Ttc9 Tetratricopeptide repeat domain 9, Rattus norvegicus [D3ZS76]

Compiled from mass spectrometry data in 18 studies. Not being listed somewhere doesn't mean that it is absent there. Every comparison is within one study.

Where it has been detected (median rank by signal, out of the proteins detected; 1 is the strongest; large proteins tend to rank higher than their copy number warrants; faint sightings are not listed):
- cerebellar white matter: no. 1600 of 4900 (1 study)
- trigeminal ganglion: no. 1600 of 4800 (1 study)
- cerebellum molecular layer: no. 1900 of 5100 (1 study)
- hippocampus: no. 2500 of 5600 (5 studies, 2300 to 3800)
- medial prefrontal cortex: no. 2200 of 4500 (1 study)
- frontal cortex: no. 2600 of 5800 (2 studies, 2500 to 2700)
- brain: no. 3000 of 6100 (2 studies, 2100 to 3900)
- spinal cord: no. 3400 of 6700 (2 studies, 2900 to 3900)
- cortical neurons: no. 3200 of 4700 (1 study)
- neurointermediate lobe of pituitary: no. 4500 of 7400 (2 studies, 4200 to 4900)
- NR8383 cells: no. 4100 of 6000 (1 study)
- INS-1E cells: no. 5900 of 10000 (1 study)

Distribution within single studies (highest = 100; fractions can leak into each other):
- fractions of INS-1E cells: cytoplasm 100, whole 23, membranes 3

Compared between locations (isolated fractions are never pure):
- cytoplasm vs total lysate [Rattus norvegicus INS-1E cells]: 3.1x higher (n=3)